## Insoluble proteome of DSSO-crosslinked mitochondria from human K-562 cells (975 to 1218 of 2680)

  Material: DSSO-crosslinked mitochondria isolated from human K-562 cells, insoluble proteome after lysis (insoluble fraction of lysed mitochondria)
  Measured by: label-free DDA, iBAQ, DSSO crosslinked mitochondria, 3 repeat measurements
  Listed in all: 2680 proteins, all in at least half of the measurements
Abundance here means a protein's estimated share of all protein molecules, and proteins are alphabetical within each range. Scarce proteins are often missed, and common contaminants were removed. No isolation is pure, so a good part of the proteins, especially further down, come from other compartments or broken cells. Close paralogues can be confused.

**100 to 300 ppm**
ATP-binding cassette sub-family B member 10, mitochondrial (ABCB10) [Q9NRK6]: usual location: mitochondrion; Tartrate-resistant acid phosphatase type 5 (ACP5) [P13686]: usual location: lysosome; Long-chain-fatty-acid--CoA ligase 1 (ACSL1) [P33121]: usual location: mitochondrion and peroxisome; Disintegrin and metalloproteinase domain-containing protein 10 (ADAM10) [O14672]: usual location: cell membrane and Golgi; Annexin A1 (ANXA1) [P04083]: usual location: nucleus and cytoplasm; MICOS complex subunit MIC26 (APOO) [Q9BUR5]: usual location: mitochondrion and secreted; Armadillo repeat-containing X-linked protein 3 (ARMCX3) [Q9UH62]: usual location: mitochondrion and cytoplasm; Bcl-2-like protein 13 (BCL2L13) [Q9BXK5]: usual location: mitochondrion and nucleus; Mitochondrial chaperone BCS1 (BCS1L) [Q9Y276]: usual location: mitochondrion; Biogenesis of lysosome-related organelles complex 1 subunit 1 (BLOC1S1) [P78537]: usual location: mitochondrion and cytoplasm; Golgi-resident adenosine 3',5'-bisphosphate 3'-phosphatase (BPNT2) [Q9NX62]: usual location: Golgi; Soluble calcium-activated nucleotidase 1 (CANT1) [Q8WVQ1]: usual location: endoplasmic reticulum and Golgi; Mitochondrial potassium channel (CCDC51) [Q96ER9]: usual location: mitochondrion; Membrane cofactor protein (CD46) [P15529]: usual location: cytoplasmic vesicle and secretory vesicle; Small ribosomal subunit protein mS37 (CHCHD1) [Q96BP2]: usual location: mitochondrion and nucleus; Charged multivesicular body protein 1a (CHMP1A) [Q9HD42]: usual location: cytoplasm and endosome membrane; Chloride channel CLIC-like protein 1 (CLCC1) [Q96S66]: usual location: endoplasmic reticulum; ATP-dependent Clp protease proteolytic subunit, mitochondrial (CLPP) [Q16740]: usual location: mitochondrion; ATP-dependent clpX-like chaperone, mitochondrial (CLPX) [O76031]: usual location: mitochondrion.
Protein canopy homolog 3 (CNPY3) [Q9BT09]: usual location: endoplasmic reticulum; Dihydroorotate dehydrogenase (quinone), mitochondrial (DHODH) [Q02127]: usual location: mitochondrion; DnaJ homolog subfamily C member 1 (DNAJC1) [Q96KC8]: usual location: endoplasmic reticulum and nucleus; DnaJ homolog subfamily C member 5 (DNAJC5) [Q9H3Z4]: usual location: cytoplasm and cytosol; Enoyl-CoA delta isomerase 1, mitochondrial (ECI1) [P42126]: usual location: mitochondrion; Eukaryotic translation initiation factor 5A-1 (EIF5A/EIF5AL1) [P63241]: usual location: cytoplasm and nucleus; Epoxide hydrolase 1 (EPHX1) [P07099]: usual location: microsome membrane and endoplasmic reticulum; Protein FAM210A (FAM210A) [Q96ND0]: usual location: membrane and mitochondrion; Guanine nucleotide-binding protein G(q) subunit alpha (GNAQ) [P50148]: usual location: cell membrane and Golgi; Histone H1.5 (H1-5) [P16401]: usual location: nucleus and chromosome; Protein HTATIP2 (HTATIP2) [Q9BUP3]: usual location: cytoplasm; Importin subunit beta-1 (KPNB1) [Q14974]: usual location: cytoplasm and nucleus; LIM and SH3 domain protein 1 (LASP1) [Q14847]: usual location: cytoplasm and cell cortex; Galectin-8 (LGALS8) [O00214]: usual location: cytoplasmic vesicle and cytoplasm; Endoplasmic reticulum junction formation protein lunapark (LNPK) [Q9C0E8]: usual location: endoplasmic reticulum; Lanosterol synthase (LSS) [P48449]: usual location: endoplasmic reticulum; Mitogen-activated protein kinase kinase kinase kinase 4 (MAP4K4) [O95819]: usual location: cytoplasm; Membrane-bound acylglycerophosphatidylinositol O-acyltransferase MBOAT7 (MBOAT7) [Q96N66]: usual location: endoplasmic reticulum; Mitochondrial pyruvate carrier 2 (MPC2) [O95563]: usual location: mitochondrion.
Large ribosomal subunit protein uL22m (MRPL22) [Q9NWU5]: usual location: mitochondrion; Large ribosomal subunit protein mL48 (MRPL48) [Q96GC5]: usual location: mitochondrion; Large ribosomal subunit protein bL9m (MRPL9) [Q9BYD2]: usual location: mitochondrion; Small ribosomal subunit protein mS35 (MRPS35) [P82673]: usual location: mitochondrion; Small ribosomal subunit protein uS9m (MRPS9) [P82933]: usual location: mitochondrion; Myosin-10 (MYH10) [P35580]: usual location: cell projection and lamellipodium; Nucleosome assembly protein 1-like 1 (NAP1L1) [P55209]: usual location: nucleus and melanosome; NADH dehydrogenase [ubiquinone] 1 alpha subcomplex subunit 1 (NDUFA1) [O15239]: usual location: mitochondrion; Prolyl 3-hydroxylase 1 (P3H1) [Q32P28]: usual location: endoplasmic reticulum and secreted; GPI-anchor transamidase (PIGK) [Q92643]: usual location: endoplasmic reticulum; Membrane-associated tyrosine- and threonine-specific cdc2-inhibitory kinase (PKMYT1) [Q99640]: usual location: endoplasmic reticulum and Golgi; Plakophilin-3 (PKP3) [Q9Y446]: usual location: nucleus and cell junction; Serine/threonine-protein phosphatase PP1-gamma catalytic subunit (PPP1CC) [P36873]: usual location: cytoplasm and nucleus; Guanine nucleotide-exchange factor SEC12 (PREB) [Q9HCU5]: usual location: endoplasmic reticulum and nucleus; Testisin (PRSS21) [Q9Y6M0]: usual location: cell membrane; Prostaglandin E synthase 3 (PTGES3) [Q15185]: usual location: cytoplasm; Ras-related protein Rab-31 (RAB31) [Q13636]: usual location: Golgi and early endosome; Ras-related protein Rab-8B (RAB8B) [Q92930]: usual location: cell membrane and cytoplasmic vesicle; Regulator of microtubule dynamics protein 3 (RMDN3) [Q96TC7]: usual location: mitochondrion and cytoplasm.
Septin-7 (SEPTIN7) [Q16181]: usual location: cytoplasm and chromosome; Electrogenic aspartate/glutamate antiporter SLC25A12, mitochondrial (SLC25A12) [O75746]: usual location: mitochondrion; Mitochondrial thiamine pyrophosphate carrier (SLC25A19) [Q9HC21]: usual location: mitochondrion; Zinc transporter 7 (SLC30A7) [Q8NEW0]: usual location: Golgi and cytoplasmic vesicle; Sodium-dependent multivitamin transporter (SLC5A6) [Q9Y289]: usual location: cell membrane and apical cell membrane; Serine palmitoyltransferase 2 (SPTLC2) [O15270]: usual location: endoplasmic reticulum; Serine/threonine-protein kinase 26 (STK26) [Q9P289]: usual location: cytoplasm and Golgi; Succinate--CoA ligase [ADP/GDP-forming] subunit alpha, mitochondrial (SUCLG1) [P53597]: usual location: mitochondrion; Protein-tyrosine sulfotransferase 2 (TPST2) [O60704]: usual location: Golgi; Trafficking protein particle complex subunit 3 (TRAPPC3) [O43617]: usual location: Golgi and endoplasmic reticulum; Translocator protein (TSPO) [P30536]: usual location: mitochondrion; Splicing factor U2AF 35 kDa subunit (U2AF1) [Q01081]: usual location: nucleus; Vasodilator-stimulated phosphoprotein (VASP) [P50552]: usual location: cytoplasm and cytoskeleton; Vacuolar protein sorting-associated protein 35 (VPS35) [Q96QK1]: usual location: cytoplasm and membrane; Solute carrier family 53 member 1 (XPR1) [Q9UBH6]: usual location: cell membrane; Protein YIPF3 (YIPF3) [Q9GZM5]: usual location: cell membrane and cytoplasm.

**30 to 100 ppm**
Multidrug resistance-associated protein 1 (ABCC1) [P33527]: usual location: cell membrane and basolateral cell membrane; Abl interactor 1 (ABI1) [Q8IZP0]: usual location: cytoplasm and nucleus; Long-chain-fatty-acid--CoA ligase 4 (ACSL4) [O60488]: usual location: mitochondrion and peroxisome; Acyl-coenzyme A synthetase ACSM3, mitochondrial (ACSM3) [Q53FZ2]: usual location: mitochondrion; Actin-related protein 2 (ACTR2) [P61160]: usual location: cytoplasm and cytoskeleton; Ferroptosis suppressor protein 1 (AIFM2) [Q9BRQ8]: usual location: lipid droplet and cell membrane; Aldehyde dehydrogenase, mitochondrial (ALDH2) [P05091]: usual location: mitochondrion; E3 ubiquitin-protein ligase AMFR (AMFR) [Q9UKV5]: usual location: endoplasmic reticulum; ADP-ribosylation factor-like protein 6-interacting protein 1 (ARL6IP1) [Q15041]: usual location: endomembrane system and endoplasmic reticulum; Actin-related protein 2/3 complex subunit 3 (ARPC3) [O15145]: usual location: cytoplasm and cytoskeleton; Bifunctional purine biosynthesis protein ATIC (ATIC) [P31939]: usual location: cytoplasm and cytosol; Mitochondrial inner membrane protease ATP23 homolog (ATP23) [Q9Y6H3]; Plasma membrane calcium-transporting ATPase 1 (ATP2B1) [P20020]: usual location: cell membrane and basolateral cell membrane; Beta-1,4-galactosyltransferase 1 (B4GALT1) [P15291]: usual location: Golgi and cell membrane; Apoptosis regulator BAX (BAX) [Q07812]: usual location: mitochondrion and cytoplasm; 2-oxoisovalerate dehydrogenase subunit beta, mitochondrial (BCKDHB) [P21953]: usual location: mitochondrion.
Bcl-2-like protein 1 (BCL2L1) [Q07817]: usual location: mitochondrion and cytoplasmic vesicle; Tyrosine-protein kinase BTK (BTK) [Q06187]: usual location: cytoplasm and cell membrane; Calcium-binding protein 39 (CAB39) [Q9Y376]: usual location: cytoplasm; Cyclin-Y (CCNY) [Q8ND76]: usual location: cell membrane and nucleus; Complement decay-accelerating factor (CD55) [P08174]: usual location: cell membrane and secreted; Charged multivesicular body protein 1b (CHMP1B) [Q7LBR1]: usual location: cytoplasm and cytosol; Creatine kinase B-type (CKB) [P12277]: usual location: cytoplasm and cytosol; Chloride intracellular channel protein 2 (CLIC2) [O15247]: usual location: cytoplasm and membrane; Mitochondrial disaggregase (CLPB) [Q9H078]: usual location: mitochondrion; Lipid scramblase CLPTM1L (CLPTM1L) [Q96KA5]: usual location: endoplasmic reticulum; COX assembly mitochondrial protein homolog (CMC1) [Q7Z7K0]: usual location: mitochondrion; Heme A synthase COX15 (COX15) [Q7KZN9]: usual location: mitochondrion; Cytochrome c oxidase copper chaperone (COX17) [Q14061]: usual location: mitochondrion and cytoplasm; Cytochrome c oxidase subunit 6A1, mitochondrial (COX6A1) [P12074]: usual location: mitochondrion; Crk-like protein (CRKL) [P46109]; Protein CutA (CUTA) [O60888].
Dephospho-CoA kinase domain-containing protein (DCAKD) [Q8WVC6]; L-xylulose reductase (DCXR) [Q7Z4W1]: usual location: membrane; Dehydrogenase/reductase SDR family member 1 (DHRS1) [Q96LJ7]: usual location: endoplasmic reticulum; Dehydrogenase/reductase SDR family member 4 (DHRS4/DHRS4L2) [Q9BTZ2]: usual location: peroxisome and nucleus; Disco-interacting protein 2 homolog B (DIP2B) [Q9P265]: usual location: cell projection and dendrite; DnaJ homolog subfamily A member 1 (DNAJA1) [P31689]: usual location: membrane and cytoplasm; DnaJ homolog subfamily C member 10 (DNAJC10) [Q8IXB1]: usual location: endoplasmic reticulum; Desmoglein-2 (DSG2) [Q14126]: usual location: cell membrane and cell junction; Dysferlin (DYSF) [O75923]: usual location: cell membrane and sarcolemma; 3-beta-hydroxysteroid-Delta(8),Delta(7)-isomerase (EBP) [Q15125]: usual location: endoplasmic reticulum and nucleus; Eukaryotic translation initiation factor 2 subunit 3 (EIF2S3/EIF2S3B) [P41091]: usual location: cytoplasm and cytosol; Endoplasmic reticulum membrane protein complex subunit 7 (EMC7) [Q9NPA0]: usual location: endoplasmic reticulum; GTPase Era, mitochondrial (ERAL1) [O75616]: usual location: mitochondrion; Exocyst complex component 3 (EXOC3) [O60645]: usual location: cytoplasm and perinuclear region; Exocyst complex component 3-like protein 2 (EXOC3L2) [Q2M3D2]; Exocyst complex component 7 (EXOC7) [Q9UPT5]: usual location: cytoplasm and cytosol.
Exocyst complex component 8 (EXOC8) [Q8IYI6]: usual location: cytoplasm and perinuclear region; Exostosin-like 2 (EXTL2) [Q9UBQ6]: usual location: endoplasmic reticulum and secreted; Acyl-CoA (8-3)-desaturase (FADS1) [O60427]: usual location: endoplasmic reticulum and mitochondrion; Uncharacterized protein FAM241A (FAM241A) [Q8N8J7]: usual location: membrane; Low affinity immunoglobulin gamma Fc region receptor II-a (FCGR2A/FCGR2C) [P12318]: usual location: cell membrane; NADPH:adrenodoxin oxidoreductase, mitochondrial (FDXR) [P22570]: usual location: mitochondrion; Ferric-chelate reductase 1 (FRRS1) [Q6ZNA5]: usual location: membrane; Galactocerebrosidase (GALC) [P54803]: usual location: lysosome; Glutamine amidotransferase-like class 1 domain-containing protein 3, mitochondrial (GATD3) [P0DPI2]: usual location: mitochondrion; GH3 domain-containing protein (GHDC) [Q8N2G8]: usual location: endoplasmic reticulum and nucleus; Glycerol-3-phosphate dehydrogenase, mitochondrial (GPD2) [P43304]: usual location: mitochondrion; Glutathione S-transferase omega-1 (GSTO1) [P78417]: usual location: cytoplasm and cytosol; GTP-binding protein 10 (GTPBP10) [A4D1E9]: usual location: nucleus and nucleolus; 2-hydroxyacyl-CoA lyase 1 (HACL1) [Q9UJ83]: usual location: peroxisome; 3-hydroxyisobutyryl-CoA hydrolase, mitochondrial (HIBCH) [Q6NVY1]: usual location: mitochondrion; Adenosine 5'-monophosphoramidase HINT3 (HINT3) [Q9NQE9]: usual location: cytoplasm and nucleus.
Heterogeneous nuclear ribonucleoprotein H (HNRNPH1) [P31943]: usual location: nucleus and nucleoplasm; Hydroxysteroid dehydrogenase-like protein 2 (HSDL2) [Q6YN16]: usual location: peroxisome and mitochondrion; Heat shock 70 kDa protein 4 (HSPA4) [P34932]: usual location: cytoplasm; Isoleucine--tRNA ligase, mitochondrial (IARS2) [Q9NSE4]: usual location: mitochondrion; Isocitrate dehydrogenase [NAD] subunit gamma, mitochondrial (IDH3G) [P51553]: usual location: mitochondrion; Inhibitor of nuclear factor kappa-B kinase-interacting protein (IKBIP) [Q70UQ0]: usual location: endoplasmic reticulum; 2-hydroxyacyl-CoA lyase 2 (ILVBL) [A1L0T0]: usual location: endoplasmic reticulum; Ras GTPase-activating-like protein IQGAP1 (IQGAP1) [P46940]: usual location: cell membrane and nucleus; IST1 homolog (IST1) [P53990]: usual location: cytoplasmic vesicle and cytoplasm; Integral membrane protein 2A (ITM2A) [O43736]: usual location: membrane; Protein jagunal homolog 1 (JAGN1) [Q8N5M9]: usual location: endoplasmic reticulum; Lysine--tRNA ligase (KARS1) [Q15046]: usual location: cytoplasm and cytosol; 3-ketodihydrosphingosine reductase (KDSR) [Q06136]: usual location: endoplasmic reticulum; Kinesin-like protein KIF23 (KIF23) [Q02241]: usual location: nucleus and cytoplasm; GTPase KRas (KRAS) [P01116]: usual location: cell membrane and endomembrane system; LEM domain-containing protein 2 (LEMD2) [Q8NC56]: usual location: nucleus and cytoplasm.
LYR motif-containing protein 4 (LYRM4) [Q9HD34]: usual location: mitochondrion and nucleus; Lysosomal alpha-mannosidase (MAN2B1) [O00754]: usual location: lysosome; Calcium uniporter protein, mitochondrial (MCU) [Q8NE86]: usual location: mitochondrion; Mitofusin-2 (MFN2) [O95140]: usual location: mitochondrion; UNC93-like protein MFSD11 (MFSD11) [O43934]: usual location: membrane; Alpha-1,6-mannosyl-glycoprotein 2-beta-N-acetylglucosaminyltransferase (MGAT2) [Q10469]: usual location: Golgi; Glutathione S-transferase 3, mitochondrial (MGST3) [O14880]: usual location: mitochondrion; Transport and Golgi organization protein 1 homolog (MIA3) [Q5JRA6]: usual location: endoplasmic reticulum; Protein MIX23 (MIX23) [Q4VC31]; Myelin protein zero-like protein 1 (MPZL1) [O95297]: usual location: membrane; Large ribosomal subunit protein bL21m (MRPL21) [Q7Z2W9]: usual location: mitochondrion; Large ribosomal subunit protein bL34m (MRPL34) [Q9BQ48]: usual location: mitochondrion; Large ribosomal subunit protein mL38 (MRPL38) [Q96DV4]: usual location: mitochondrion; Large ribosomal subunit protein mL50 (MRPL50) [Q8N5N7]: usual location: mitochondrion; Large ribosomal subunit protein mL53 (MRPL53) [Q96EL3]: usual location: mitochondrion; Large ribosomal subunit protein mL63 (MRPL57) [Q9BQC6]: usual location: mitochondrion.
Large ribosomal subunit protein mL62 (MRPL58) [Q14197]: usual location: mitochondrion; Small ribosomal subunit protein uS15m (MRPS15) [P82914]: usual location: mitochondrion; Small ribosomal subunit protein bS16m (MRPS16) [Q9Y3D3]: usual location: mitochondrion; Large ribosomal subunit protein mL66 (MRPS18A) [Q9NVS2]: usual location: mitochondrion; Small ribosomal subunit protein mS31 (MRPS31) [Q92665]: usual location: mitochondrion; Ribosome-recycling factor, mitochondrial (MRRF) [Q96E11]: usual location: mitochondrion; NADH-ubiquinone oxidoreductase chain 2 (MT-ND2) [P03891]: usual location: mitochondrion; Bifunctional methylenetetrahydrofolate dehydrogenase/cyclohydrolase, mitochondrial (MTHFD2) [P13995]: usual location: mitochondrion; Myotrophin (MTPN) [P58546]: usual location: cytoplasm and nucleus; NBAS subunit of NRZ tethering complex (NBAS) [A2RRP1]: usual location: cytoplasm and endoplasmic reticulum; NADH dehydrogenase [ubiquinone] 1 alpha subcomplex subunit 11 (NDUFA11) [Q86Y39]: usual location: mitochondrion; NFU1 iron-sulfur cluster scaffold homolog, mitochondrial (NFU1) [Q9UMS0]: usual location: mitochondrion and cytoplasm; Na(+)/H(+) exchange regulatory cofactor NHE-RF2 (NHERF2) [Q15599]: usual location: endomembrane system and nucleus; Protein NipSnap homolog 1 (NIPSNAP1) [Q9BPW8]: usual location: mitochondrion; Protein NipSnap homolog 3A (NIPSNAP3A) [Q9UFN0]: usual location: cytoplasm and cytosol; Nuclear migration protein nudC (NUDC) [Q9Y266]: usual location: cytoplasm and cytoskeleton.
Oxysterol-binding protein-related protein 8 (OSBPL8) [Q9BZF1]: usual location: endoplasmic reticulum and nucleus; Phosphoenolpyruvate carboxykinase [GTP], mitochondrial (PCK2) [Q16822]: usual location: mitochondrion; Programmed cell death protein 10 (PDCD10) [Q9BUL8]: usual location: cytoplasm and Golgi; Programmed cell death protein 5 (PDCD5) [O14737]; Programmed cell death 6-interacting protein (PDCD6IP) [Q8WUM4]: usual location: cytoplasm and cytosol; Pyruvate dehydrogenase protein X component, mitochondrial (PDHX) [O00330]: usual location: mitochondrion; Peroxisomal biogenesis factor 3 (PEX3) [P56589]: usual location: peroxisome; GPI-anchor transamidase component PIGU (PIGU) [Q9H490]: usual location: endoplasmic reticulum; Procollagen-lysine,2-oxoglutarate 5-dioxygenase 2 (PLOD2) [O00469]: usual location: rough endoplasmic reticulum membrane; Plexin-A1 (PLXNA1) [Q9UIW2]: usual location: cell membrane; Polymerase delta-interacting protein 2 (POLDIP2) [Q9Y2S7]: usual location: mitochondrion and nucleus; Inorganic pyrophosphatase (PPA1) [Q15181]: usual location: cytoplasm; Prothymosin alpha (PTMA) [P06454]: usual location: nucleus; Receptor-type tyrosine-protein phosphatase C (PTPRC) [P08575]: usual location: cell membrane and membrane raft; Ras-related protein Rab-7L1 (RAB29) [O14966]: usual location: cell membrane and cytoplasm; Ras-related protein Rab-9A (RAB9A) [P51151]: usual location: cell membrane and endoplasmic reticulum.
Rho-related GTP-binding protein RhoC (RHOC) [P08134]: usual location: cell membrane and cleavage furrow; Mitochondrial Rho GTPase 1 (RHOT1) [Q8IXI2]: usual location: mitochondrion; Regulator of MON1-CCZ1 complex (RMC1) [Q96DM3]: usual location: lysosome and late endosome membrane; Protein XRP2 (RP2) [O75695]: usual location: cell membrane and cell projection; Ribosome-binding protein 1 (RRBP1) [Q9P2E9]: usual location: endoplasmic reticulum; Protein SCO1 homolog, mitochondrial (SCO1) [O75880]: usual location: mitochondrion; Protein SCO2 homolog, mitochondrial (SCO2) [O43819]: usual location: mitochondrion; Protein scribble homolog (SCRIB) [Q14160]: usual location: cell membrane and cell junction; Ethanolaminephosphotransferase 1 (SELENOI) [Q9C0D9]: usual location: endoplasmic reticulum; Sideroflexin-2 (SFXN2) [Q96NB2]: usual location: mitochondrion; Solute carrier family 12 member 2 (SLC12A2) [P55011]: usual location: basolateral cell membrane; Peroxisomal membrane protein PMP34 (SLC25A17) [O43808]: usual location: cytoplasm and peroxisome; Long-chain fatty acid transport protein 2 (SLC27A2) [O14975]: usual location: endoplasmic reticulum and peroxisome; Solute carrier family 35 member F6 (SLC35F6) [Q8N357]: usual location: mitochondrion and lysosome; Sodium-coupled neutral amino acid symporter 2 (SLC38A2) [Q96QD8]: usual location: cell membrane; Small nuclear ribonucleoprotein Sm D1 (SNRPD1) [P62314]: usual location: cytoplasm and cytosol.
Small nuclear ribonucleoprotein Sm D2 (SNRPD2) [P62316]: usual location: cytoplasm and cytosol; Signal recognition particle 9 kDa protein (SRP9) [P49458]: usual location: cytoplasm; Serine/arginine-rich splicing factor 2 (SRSF2) [Q01130]: usual location: nucleus and nucleoplasm; Syntaxin-4 (STX4) [Q12846]: usual location: cell membrane and cell projection; Succinate--CoA ligase [ADP-forming] subunit beta, mitochondrial (SUCLA2) [Q9P2R7]: usual location: mitochondrion; Succinate--CoA ligase [GDP-forming] subunit beta, mitochondrial (SUCLG2) [Q96I99]: usual location: mitochondrion; Surfeit locus protein 1 (SURF1) [Q15526]: usual location: mitochondrion; Heterogeneous nuclear ribonucleoprotein Q (SYNCRIP) [O60506]: usual location: cytoplasm and microsome; Synaptophysin-like protein 1 (SYPL1) [Q16563]: usual location: cytoplasmic vesicle membrane and melanosome; TBC1 domain family member 24 (TBC1D24) [Q9ULP9]: usual location: cell membrane and cytoplasm; Metalloproteinase inhibitor 1 (TIMP1) [P01033]: usual location: secreted; Transmembrane emp24 domain-containing protein 3 (TMED3) [Q9Y3Q3]: usual location: endoplasmic reticulum and Golgi; Complex I assembly factor TMEM126B, mitochondrial (TMEM126B) [Q8IUX1]: usual location: mitochondrion; Trimeric intracellular cation channel type B (TMEM38B) [Q9NVV0]: usual location: endoplasmic reticulum; Sigma intracellular receptor 2 (TMEM97) [Q5BJF2]: usual location: rough endoplasmic reticulum membrane and nucleus; Thymosin beta-4 (TMSB4X) [P62328]: usual location: cytoplasm and cytoskeleton.
Translationally-controlled tumor protein (TPT1) [P13693]: usual location: cytoplasm; Elongation factor Ts, mitochondrial (TSFM) [P43897]: usual location: mitochondrion; Thioredoxin reductase 2, mitochondrial (TXNRD2) [Q9NNW7]: usual location: mitochondrion; Ubiquitin-associated domain-containing protein 2 (UBAC2) [Q8NBM4]: usual location: endoplasmic reticulum; UBX domain-containing protein 4 (UBXN4) [Q92575]: usual location: endoplasmic reticulum and nucleus; Ubiquinol-cytochrome c reductase complex assembly factor 1 (UQCC1) [Q9NVA1]: usual location: mitochondrion and cytoplasmic vesicle; Vesicle transport protein USE1 (USE1) [Q9NZ43]: usual location: endoplasmic reticulum; Tyrosine--tRNA ligase, cytoplasmic (YARS1) [P54577]: usual location: cytoplasm and nucleus; Protein YIF1B (YIF1B) [Q5BJH7]: usual location: endoplasmic reticulum and Golgi; Synaptobrevin homolog YKT6 (YKT6) [O15498]: usual location: cytoplasm and cytosol; Zinc finger protein-like 1 (ZFPL1) [O95159]: usual location: Golgi.